**Bos taurus Erlin-2 (ERLIN2)**

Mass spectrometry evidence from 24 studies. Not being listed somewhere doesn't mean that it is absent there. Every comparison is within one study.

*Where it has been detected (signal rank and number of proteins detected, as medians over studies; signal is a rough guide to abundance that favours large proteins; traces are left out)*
• embryo; no. 320 of 1700 (1 study)
• 4-6 cell embryo; no. 340 of 1600 (1 study)
• cumulus cells; no. 390 of 2100 (1 study)
• 8-12 cell embryo; no. 380 of 1600 (1 study)
• arcuate nucleus; no. 760 of 4300 (1 study)
• testis; no. 800 of 4400 (1 study)
• oocytes; no. 330 of 700 (2 studies, 310 to 340)
• anterior pituitary; no. 760 of 3800 (1 study)
• blastocyst; no. 680 of 2200 (2 studies, 650 to 700)
• kidney; no. 1100 of 5200 (1 study)
• soft palate epithelial cells (Bos taurus with Foot-and-mouth disease virus); no. 750 of 2400 (1 study)
• rumen epithelium; no. 920 of 3000 (1 study)
• milk somatic cells; no. 660 of 1500 (1 study)
• corpus luteum; no. 780 of 1700 (1 study)
• myoblasts; no. 1400 of 4800 (1 study)
• MDBK cells (Bos taurus with Caprine alphaherpesvirus 1); no. 1200 of 3100 (1 study)
• MDBK cells; no. 1300 of 3100 (1 study)
• granulosa cells; no. 1500 of 4100 (1 study)
• sperm; no. 1300 of 2100 (2 studies, 1200 to 1400)

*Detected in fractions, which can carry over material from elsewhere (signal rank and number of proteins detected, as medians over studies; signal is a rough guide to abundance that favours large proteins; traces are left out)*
• ovarian cortex, decellularized extracellular matrix; no. 130 of 1900 (1 study)
• liver, membranes; no. 140 of 1000 (1 study)
• endometrium, decellularized extracellular matrix; no. 220 of 1900 (1 study)
• oviduct, decellularized extracellular matrix; no. 260 of 2500 (1 study)
• ovarian medulla, decellularized extracellular matrix; no. 280 of 2200 (1 study)
• lens cortex, insoluble fraction; no. 230 of 1200 (1 study)
• rod outer segments, membranes; no. 540 of 2900 (1 study)
• heart, mitochondria; no. 990 of 3500 (1 study)

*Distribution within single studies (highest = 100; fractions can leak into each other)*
• ovarian cortex decellularized extracellular matrix 100, endometrium decellularized extracellular matrix 45, ovarian medulla decellularized extracellular matrix 40, oviduct decellularized extracellular matrix 38

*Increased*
• primary bovine myoblast lines derived from skeletal muscle and expanded in culture; conventional differentiation medium vs undifferentiated myoblasts in myoblast medium: 1.7× (n=2)

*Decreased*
• pools of 4 in vivo-developed embryos from Holstein donor cows; blastocyst vs 8-12 cell stage: 4.3× (n=4)

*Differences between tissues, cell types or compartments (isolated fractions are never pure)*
• Bos taurus decellularized extracellular matrix; ovarian cortex vs ovarian medulla: 2.6× higher (n=10)